# NIT2 (Nitrilase family member 2), Chlorocebus sabaeus [A0A0D9R149]

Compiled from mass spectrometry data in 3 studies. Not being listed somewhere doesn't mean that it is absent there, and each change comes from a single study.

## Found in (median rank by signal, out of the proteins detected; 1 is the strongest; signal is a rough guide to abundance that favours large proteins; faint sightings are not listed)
Vero E6 cells; #2000 of 6100 (1 study)
Vero E6 cells (Chlorocebus sabaeus with Severe acute respiratory syndrome coronavirus 2); #2100 of 5300 (2 studies, 1900 to 2300)
COS-7 cells; #3400 of 7900 (1 study)